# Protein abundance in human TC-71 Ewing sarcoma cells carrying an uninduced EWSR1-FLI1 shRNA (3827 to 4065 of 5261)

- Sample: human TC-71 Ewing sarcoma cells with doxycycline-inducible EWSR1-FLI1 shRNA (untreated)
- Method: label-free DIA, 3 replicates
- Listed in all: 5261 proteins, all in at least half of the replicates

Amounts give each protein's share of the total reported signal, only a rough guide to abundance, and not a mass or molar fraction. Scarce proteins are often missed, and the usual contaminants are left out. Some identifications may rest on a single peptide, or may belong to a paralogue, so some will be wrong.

3827. NUDT15, Nucleotide triphosphate diphosphatase NUDT15 [Q9NV35]  11 ppm
3828. LINC00479, Putative uncharacterized protein encoded by LINC00479 [Q96M42]  11 ppm
3829. ACAD8, Isobutyryl-CoA dehydrogenase, mitochondrial [Q9UKU7]  11 ppm
3830. DAXX, Death domain-associated protein 6 [Q9UER7]  11 ppm
3831. CNOT7, CCR4-NOT transcription complex subunit 7 [Q9UIV1]  11 ppm
3832. POLR3D, DNA-directed RNA polymerase III subunit RPC4 [P05423]  11 ppm
3833. RMND1, Required for meiotic nuclear division protein 1 homolog [Q9NWS8]  11 ppm
3834. ERCC6L, DNA excision repair protein ERCC-6-like [Q2NKX8]  11 ppm
3835. TTL, Tubulin--tyrosine ligase [Q8NG68]  11 ppm
3836. POP7, Ribonuclease P protein subunit p20 [O75817]  11 ppm
3837. CSNK1A1, Casein kinase I isoform alpha [P48729]  11 ppm
3838. B2M, Beta-2-microglobulin [P61769]  11 ppm
3839. NHEJ1, Non-homologous end-joining factor 1 [Q9H9Q4]  11 ppm
3840. B4GAT1, Beta-1,4-glucuronyltransferase 1 [O43505]  11 ppm
3841. NDUFAF3, NADH dehydrogenase [ubiquinone] 1 alpha subcomplex assembly factor 3 [Q9BU61]  11 ppm
3842. TRIM16, Tripartite motif-containing protein 16 [O95361]  11 ppm
3843. LENG8, Leukocyte receptor cluster member 8 [Q96PV6]  11 ppm
3844. IRF2BPL, Probable E3 ubiquitin-protein ligase IRF2BPL [Q9H1B7]  11 ppm
3845. BRCC3, Lys-63-specific deubiquitinase BRCC36 [P46736]  11 ppm
3846. DLC1, Rho GTPase-activating protein 7 [Q96QB1]  11 ppm
3847. CDC45, Cell division control protein 45 homolog [O75419]  11 ppm
3848. QSOX2, Sulfhydryl oxidase 2 [Q6ZRP7]  11 ppm
3849. RHOBTB3, Rho-related BTB domain-containing protein 3 [O94955]  11 ppm
3850. UBE2J1, Ubiquitin-conjugating enzyme E2 J1 [Q9Y385]  11 ppm
3851. NPC2, NPC intracellular cholesterol transporter 2 [P61916]  11 ppm
3852. NOL3, Nucleolar protein 3 [O60936]  11 ppm
3853. KIF20A, Kinesin-like protein KIF20A [O95235]  11 ppm
3854. TLN2, Talin-2 [Q9Y4G6]  11 ppm
3855. ANAPC2, Anaphase-promoting complex subunit 2 [Q9UJX6]  11 ppm
3856. URM1, Ubiquitin-related modifier 1 [Q9BTM9]  11 ppm
3857. CILP, Cartilage intermediate layer protein 1 [O75339]  11 ppm
3858. CORO1A, Coronin-1A [P31146]  11 ppm
3859. MECR, Enoyl-[acyl-carrier-protein] reductase, mitochondrial [Q9BV79]  11 ppm
3860. AP1S1, AP-1 complex subunit sigma-1A [P61966]  11 ppm
3861. PAXX, Protein PAXX [Q9BUH6]  11 ppm
3862. PCOLCE2, Procollagen C-endopeptidase enhancer 2 [Q9UKZ9]  11 ppm
3863. DHRS7, Dehydrogenase/reductase SDR family member 7 [Q9Y394]  11 ppm
3864. ALDH5A1, Succinate-semialdehyde dehydrogenase, mitochondrial [P51649]  11 ppm
3865. SCRN3, Secernin-3 [Q0VDG4]  11 ppm
3866. ZBTB17, Zinc finger and BTB domain-containing protein 17 [Q13105]  11 ppm
3867. NHSL3, NHS-like protein 3 [Q9P206]  11 ppm
3868. SOD2, Superoxide dismutase [Mn], mitochondrial [P04179]  11 ppm
3869. RAB4A, Ras-related protein Rab-4A [P20338]  11 ppm
3870. AK4, Adenylate kinase 4, mitochondrial [P27144]  11 ppm
3871. CCDC97, Coiled-coil domain-containing protein 97 [Q96F63]  11 ppm
3872. MAP3K4, Mitogen-activated protein kinase kinase kinase 4 [Q9Y6R4]  11 ppm
3873. NFU1, NFU1 iron-sulfur cluster scaffold homolog, mitochondrial [Q9UMS0]  11 ppm
3874. ARAF, Serine/threonine-protein kinase A-Raf [P10398]  11 ppm
3875. NECTIN2, Nectin-2 [Q92692]  11 ppm
3876. EIPR1, EARP and GARP complex-interacting protein 1 [Q53HC9]  11 ppm
3877. HPF1, Histone PARylation factor 1 [Q9NWY4]  11 ppm
3878. MALSU1, Mitochondrial assembly of ribosomal large subunit protein 1 [Q96EH3]  10 ppm
3879. NUCB1, Nucleobindin-1 [Q02818]  10 ppm
3880. KNOP1, Lysine-rich nucleolar protein 1 [Q1ED39]  10 ppm
3881. PXMP2, Peroxisomal membrane protein 2 [Q9NR77]  10 ppm
3882. STX5, Syntaxin-5 [Q13190]  10 ppm
3883. L3HYPDH, Trans-3-hydroxy-L-proline dehydratase [Q96EM0]  10 ppm
3884. MAPKAPK2, MAP kinase-activated protein kinase 2 [P49137]  10 ppm
3885. TEX9, Testis-expressed protein 9 [Q8N6V9]  10 ppm
3886. PARG, Poly(ADP-ribose) glycohydrolase [Q86W56]  10 ppm
3887. SSH1, Protein phosphatase Slingshot homolog 1 [Q8WYL5]  10 ppm
3888. MGST2, Microsomal glutathione S-transferase 2 [Q99735]  10 ppm
3889. NFYC, Nuclear transcription factor Y subunit gamma [Q13952]  10 ppm
3890. SBNO1, Protein strawberry notch homolog 1 [A3KN83]  10 ppm
3891. MBNL1, Muscleblind-like protein 1 [Q9NR56]  10 ppm
3892. RPP25, Ribonuclease P protein subunit p25 [Q9BUL9]  10 ppm
3893. DSCC1, Sister chromatid cohesion protein DCC1 [Q9BVC3]  10 ppm
3894. ITGB8, Integrin beta-8 [P26012]  10 ppm
3895. CPQ, Carboxypeptidase Q [Q9Y646]  10 ppm
3896. ETFDH, Electron transfer flavoprotein-ubiquinone oxidoreductase, mitochondrial [Q16134]  10 ppm
3897. RNF123, E3 ubiquitin-protein ligase RNF123 [Q5XPI4]  10 ppm
3898. COMMD8, COMM domain-containing protein 8 [Q9NX08]  10 ppm
3899. TMEM167A, Protein kish-A [Q8TBQ9]  10 ppm
3900. RBX1, E3 ubiquitin-protein ligase RBX1 [P62877]  10 ppm
3901. MPZL1, Myelin protein zero-like protein 1 [O95297]  10 ppm
3902. ZNF644, Zinc finger protein 644 [Q9H582]  10 ppm
3903. APIP, Methylthioribulose-1-phosphate dehydratase [Q96GX9]  10 ppm
3904. MT-ND4, NADH-ubiquinone oxidoreductase chain 4 [P03905]  10 ppm
3905. ITCH, E3 ubiquitin-protein ligase Itchy homolog [Q96J02]  10 ppm
3906. SIRT1, NAD-dependent protein deacetylase sirtuin-1 [Q96EB6]  10 ppm
3907. MRPL35, Large ribosomal subunit protein bL35m [Q9NZE8]  10 ppm
3908. PDXDC1, Pyridoxal-dependent decarboxylase domain-containing protein 1 [Q6P996]  10 ppm
3909. TST, Thiosulfate sulfurtransferase [Q16762]  10 ppm
3910. FSTL1, Follistatin-related protein 1 [Q12841]  10 ppm
3911. SMAP1, Stromal membrane-associated protein 1 [Q8IYB5]  10 ppm
3912. UBE2G1, Ubiquitin-conjugating enzyme E2 G1 [P62253]  10 ppm
3913. CDK11B, Cyclin-dependent kinase 11B [P21127]  10 ppm
3914. FGR, Tyrosine-protein kinase Fgr [P09769]  10 ppm
3915. XPNPEP3, Xaa-Pro aminopeptidase 3 [Q9NQH7]  10 ppm
3916. UCHL3, Ubiquitin carboxyl-terminal hydrolase isozyme L3 [P15374]  10 ppm
3917. PI4KB, Phosphatidylinositol 4-kinase beta [Q9UBF8]  10 ppm
3918. UBL4A, Ubiquitin-like protein 4A [P11441]  10 ppm
3919. UBE2H, Ubiquitin-conjugating enzyme E2 H [P62256]  10 ppm
3920. MAIP1, m-AAA protease-interacting protein 1, mitochondrial [Q8WWC4]  10 ppm
3921. TTC13, Tetratricopeptide repeat protein 13 [Q8NBP0]  10 ppm
3922. COX11, Cytochrome c oxidase assembly protein COX11, mitochondrial [Q9Y6N1]  10 ppm
3923. ELOVL1, Very long chain fatty acid elongase 1 [Q9BW60]  10 ppm
3924. ARHGAP31, Rho GTPase-activating protein 31 [Q2M1Z3]  10 ppm
3925. DCTN3, Dynactin subunit 3 [O75935]  10 ppm
3926. SVIL, Supervillin [O95425]  10 ppm
3927. MAP3K7, Mitogen-activated protein kinase kinase kinase 7 [O43318]  10 ppm
3928. GPALPP1, GPALPP motifs-containing protein 1 [Q8IXQ4]  10 ppm
3929. GNB1L, Guanine nucleotide-binding protein subunit beta-like protein 1 [Q9BYB4]  10 ppm
3930. ACADSB, Short/branched chain specific acyl-CoA dehydrogenase, mitochondrial [P45954]  10 ppm
3931. CHMP7, Charged multivesicular body protein 7 [Q8WUX9]  9.9 ppm
3932. EIF2AK4, eIF-2-alpha kinase GCN2 [Q9P2K8]  9.9 ppm
3933. SOWAHC, Ankyrin repeat domain-containing protein SOWAHC [Q53LP3]  9.9 ppm
3934. NXT1, NTF2-related export protein 1 [Q9UKK6]  9.9 ppm
3935. ECT2, Protein ECT2 [Q9H8V3]  9.9 ppm
3936. PTGR1, Prostaglandin reductase 1 [Q14914]  9.8 ppm
3937. CEP192, Centrosomal protein of 192 kDa [Q8TEP8]  9.8 ppm
3938. TPBG, Trophoblast glycoprotein [Q13641]  9.8 ppm
3939. WDFY4, WD repeat- and FYVE domain-containing protein 4 [Q6ZS81]  9.8 ppm
3940. AS3MT, Arsenite methyltransferase [Q9HBK9]  9.8 ppm
3941. KNTC1, Kinetochore-associated protein 1 [P50748]  9.8 ppm
3942. PTDSS2, Phosphatidylserine synthase 2 [Q9BVG9]  9.8 ppm
3943. CTNNA2, Catenin alpha-2 [P26232]  9.7 ppm
3944. KIN, DNA/RNA-binding protein KIN17 [O60870]  9.7 ppm
3945. EMC8, ER membrane protein complex subunit 8 [O43402]  9.7 ppm
3946. SMG1, Serine/threonine-protein kinase SMG1 [Q96Q15]  9.7 ppm
3947. DAG1, Dystroglycan 1 [Q14118]  9.7 ppm
3948. OXA1L, Mitochondrial inner membrane protein OXA1L [Q15070]  9.7 ppm
3949. SAAL1, Protein SAAL1 [Q96ER3]  9.7 ppm
3950. PEX11B, Peroxisomal membrane protein 11B [O96011]  9.7 ppm
3951. RSBN1, Lysine-specific demethylase 9 [Q5VWQ0]  9.6 ppm
3952. SPN, Leukosialin [P16150]  9.6 ppm
3953. GBE1, 1,4-alpha-glucan-branching enzyme [Q04446]  9.6 ppm
3954. TUBG1, Tubulin gamma-1 chain [P23258]  9.6 ppm
3955. MRPL30, Large ribosomal subunit protein uL30m [Q8TCC3]  9.6 ppm
3956. BRD1, Bromodomain-containing protein 1 [O95696]  9.6 ppm
3957. PDYN, Proenkephalin-B [P01213]  9.6 ppm
3958. METTL1, tRNA (guanine-N(7)-)-methyltransferase [Q9UBP6]  9.6 ppm
3959. POLR3F, DNA-directed RNA polymerase III subunit RPC6 [Q9H1D9]  9.6 ppm
3960. DEGS1, Sphingolipid delta(4)-desaturase DES1 [O15121]  9.6 ppm
3961. EGLN1, Egl nine homolog 1 [Q9GZT9]  9.6 ppm
3962. EXOC5, Exocyst complex component 5 [O00471]  9.6 ppm
3963. SERPINF1, Pigment epithelium-derived factor [P36955]  9.6 ppm
3964. RNF2, E3 ubiquitin-protein ligase RING2 [Q99496]  9.6 ppm
3965. CFAP298, Cilia- and flagella-associated protein 298 [P57076]  9.5 ppm
3966. DNAJC19, Mitochondrial import inner membrane translocase subunit TIM14 [Q96DA6]  9.5 ppm
3967. CCDC136, Coiled-coil domain-containing protein 136 [Q96JN2]  9.5 ppm
3968. TBC1D10B, TBC1 domain family member 10B [Q4KMP7]  9.5 ppm
3969. ORC5, Origin recognition complex subunit 5 [O43913]  9.5 ppm
3970. PTGR2, Prostaglandin reductase 2 [Q8N8N7]  9.5 ppm
3971. EIF4EBP1, Eukaryotic translation initiation factor 4E-binding protein 1 [Q13541]  9.5 ppm
3972. EPHX2, Bifunctional epoxide hydrolase 2 [P34913]  9.5 ppm
3973. RIOX1, Ribosomal oxygenase 1 [Q9H6W3]  9.5 ppm
3974. CRBN, Protein cereblon [Q96SW2]  9.4 ppm
3975. IPO13, Importin-13 [O94829]  9.4 ppm
3976. EMC10, ER membrane protein complex subunit 10 [Q5UCC4]  9.4 ppm
3977. ALG1, Chitobiosyldiphosphodolichol beta-mannosyltransferase [Q9BT22]  9.4 ppm
3978. PDE4DIP, Myomegalin [Q5VU43]  9.3 ppm
3979. MCRS1, Microspherule protein 1 [Q96EZ8]  9.3 ppm
3980. PLCB2, 1-phosphatidylinositol 4,5-bisphosphate phosphodiesterase beta-2 [Q00722]  9.3 ppm
3981. TONSL, Tonsoku-like protein [Q96HA7]  9.3 ppm
3982. TRMT61A, tRNA (adenine(58)-N(1))-methyltransferase catalytic subunit TRMT61A [Q96FX7]  9.3 ppm
3983. TRABD, TraB domain-containing protein [Q9H4I3]  9.3 ppm
3984. ARF1, ADP-ribosylation factor 1 [P84077]  9.3 ppm
3985. UBAC1, Ubiquitin-associated domain-containing protein 1 [Q9BSL1]  9.3 ppm
3986. TIMM22, Mitochondrial import inner membrane translocase subunit Tim22 [Q9Y584]  9.3 ppm
3987. MYO1A, Unconventional myosin-Ia [Q9UBC5]  9.2 ppm
3988. SSBP3, Single-stranded DNA-binding protein 3 [Q9BWW4]  9.2 ppm
3989. FOXRED1, FAD-dependent oxidoreductase domain-containing protein 1 [Q96CU9]  9.2 ppm
3990. FLOT1, Flotillin-1 [O75955]  9.2 ppm
3991. RMND5A, E3 ubiquitin-protein transferase RMND5A [Q9H871]  9.2 ppm
3992. GSK3A, Glycogen synthase kinase-3 alpha [P49840]  9.2 ppm
3993. DCTN5, Dynactin subunit 5 [Q9BTE1]  9.2 ppm
3994. PHF5A, PHD finger-like domain-containing protein 5A [Q7RTV0]  9.2 ppm
3995. FANCD2, Fanconi anemia group D2 protein [Q9BXW9]  9.2 ppm
3996. POSTN, Periostin [Q15063]  9.2 ppm
3997. MTFP1, Mitochondrial fission process protein 1 [Q9UDX5]  9.2 ppm
3998. ARL8A, ADP-ribosylation factor-like protein 8A [Q96BM9]  9.2 ppm
3999. BPHL, Serine hydrolase BPHL [Q86WA6]  9.2 ppm
4000. ARHGEF7, Rho guanine nucleotide exchange factor 7 [Q14155]  9.1 ppm
4001. FUCA1, Tissue alpha-L-fucosidase [P04066]  9.1 ppm
4002. ALKAL2, ALK and LTK ligand 2 [Q6UX46]  9.1 ppm
4003. ROCK1, Rho-associated protein kinase 1 [Q13464]  9.1 ppm
4004. PDLIM1, PDZ and LIM domain protein 1 [O00151]  9.1 ppm
4005. SLC25A20, Mitochondrial carnitine/acylcarnitine carrier protein [O43772]  9.1 ppm
4006. OSBPL11, Oxysterol-binding protein-related protein 11 [Q9BXB4]  9.1 ppm
4007. CAMK2D, Calcium/calmodulin-dependent protein kinase type II subunit delta [Q13557]  9.1 ppm
4008. DYNLT3, Dynein light chain Tctex-type 3 [P51808]  9.1 ppm
4009. TCF12, Transcription factor 12 [Q99081]  9.1 ppm
4010. PITPNM1, Membrane-associated phosphatidylinositol transfer protein 1 [O00562]  9.1 ppm
4011. KCMF1, E3 ubiquitin-protein ligase KCMF1 [Q9P0J7]  9.1 ppm
4012. RAP2C, Ras-related protein Rap-2c [Q9Y3L5]  9.1 ppm
4013. DYNLT1, Dynein light chain Tctex-type 1 [P63172]  9.1 ppm
4014. EHBP1L1, EH domain-binding protein 1-like protein 1 [Q8N3D4]  9.1 ppm
4015. ATG14, Beclin 1-associated autophagy-related key regulator [Q6ZNE5]  9 ppm
4016. SMARCAD1, SWI/SNF-related matrix-associated actin-dependent regulator of chromatin subfamily A containing DEAD/H box 1 [Q9H4L7]  9 ppm
4017. PATJ, InaD-like protein [Q8NI35]  9 ppm
4018. THOC7, THO complex subunit 7 [Q6I9Y2]  9 ppm
4019. FAM20A, Pseudokinase FAM20A [Q96MK3]  9 ppm
4020. CD320, CD320 antigen [Q9NPF0]  9 ppm
4021. CEP44, Centrosomal protein of 44 kDa [Q9C0F1]  9 ppm
4022. MVP, Major vault protein [Q14764]  9 ppm
4023. TMED1, Transmembrane emp24 domain-containing protein 1 [Q13445]  9 ppm
4024. COMMD2, COMM domain-containing protein 2 [Q86X83]  8.9 ppm
4025. SUDS3, Sin3 histone deacetylase corepressor complex component SDS3 [Q9H7L9]  8.9 ppm
4026. FAT1, Protocadherin Fat 1 [Q14517]  8.9 ppm
4027. FBXW11, F-box/WD repeat-containing protein 11 [Q9UKB1]  8.9 ppm
4028. PYGM, Glycogen phosphorylase, muscle form [P11217]  8.8 ppm
4029. NMRAL1, NmrA-like family domain-containing protein 1 [Q9HBL8]  8.8 ppm
4030. NEFL, Neurofilament light polypeptide [P07196]  8.8 ppm
4031. GYG2, Glycogenin-2 [O15488]  8.8 ppm
4032. ENPP1, Ectonucleotide pyrophosphatase/phosphodiesterase family member 1 [P22413]  8.8 ppm
4033. CHMP1A, Charged multivesicular body protein 1a [Q9HD42]  8.8 ppm
4034. COG3, Conserved oligomeric Golgi complex subunit 3 [Q96JB2]  8.8 ppm
4035. COMMD4, COMM domain-containing protein 4 [Q9H0A8]  8.8 ppm
4036. MARF1, Meiosis regulator and mRNA stability factor 1 [Q9Y4F3]  8.8 ppm
4037. PNPLA6, Patatin-like phospholipase domain-containing protein 6 [Q8IY17]  8.8 ppm
4038. MIOS, GATOR2 complex protein MIOS [Q9NXC5]  8.8 ppm
4039. SKP2, S-phase kinase-associated protein 2 [Q13309]  8.8 ppm
4040. KLHDC4, Kelch domain-containing protein 4 [Q8TBB5]  8.8 ppm
4041. RAB23, Ras-related protein Rab-23 [Q9ULC3]  8.7 ppm
4042. SFXN4, Sideroflexin-4 [Q6P4A7]  8.7 ppm
4043. RBM45, RNA-binding protein 45 [Q8IUH3]  8.7 ppm
4044. NEU1, Sialidase-1 [Q99519]  8.7 ppm
4045. ELMOD2, ELMO domain-containing protein 2 [Q8IZ81]  8.7 ppm
4046. RPS6KB1, Ribosomal protein S6 kinase beta-1 [P23443]  8.7 ppm
4047. SLC39A7, Zinc transporter SLC39A7 [Q92504]  8.7 ppm
4048. NDUFS4, NADH dehydrogenase [ubiquinone] iron-sulfur protein 4, mitochondrial [O43181]  8.7 ppm
4049. PPOX, Protoporphyrinogen oxidase [P50336]  8.7 ppm
4050. SEPTIN3, Neuronal-specific septin-3 [Q9UH03]  8.7 ppm
4051. COG5, Conserved oligomeric Golgi complex subunit 5 [Q9UP83]  8.7 ppm
4052. VPS35L, VPS35 endosomal protein-sorting factor-like [Q7Z3J2]  8.6 ppm
4053. NEK10, Serine/threonine-protein kinase Nek10 [Q6ZWH5]  8.6 ppm
4054. POLR2F, DNA-directed RNA polymerases I, II, and III subunit RPABC2 [P61218]  8.6 ppm
4055. BET1, BET1 homolog [O15155]  8.6 ppm
4056. ATP6V1F, V-type proton ATPase subunit F [Q16864]  8.6 ppm
4057. TLR3, Toll-like receptor 3 [O15455]  8.6 ppm
4058. TAMM41, Phosphatidate cytidylyltransferase, mitochondrial [Q96BW9]  8.5 ppm
4059. COG1, Conserved oligomeric Golgi complex subunit 1 [Q8WTW3]  8.5 ppm
4060. TARBP2, RISC-loading complex subunit TARBP2 [Q15633]  8.5 ppm
4061. MBLAC2, Acyl-coenzyme A thioesterase MBLAC2 [Q68D91]  8.5 ppm
4062. MIEN1, Migration and invasion enhancer 1 [Q9BRT3]  8.5 ppm
4063. NKX2-1, Homeobox protein Nkx-2.1 [P43699]  8.5 ppm
4064. CWC15, Spliceosome-associated protein CWC15 homolog [Q9P013]  8.5 ppm
4065. PCF11, Pre-mRNA cleavage complex 2 protein Pcf11 [O94913]  8.5 ppm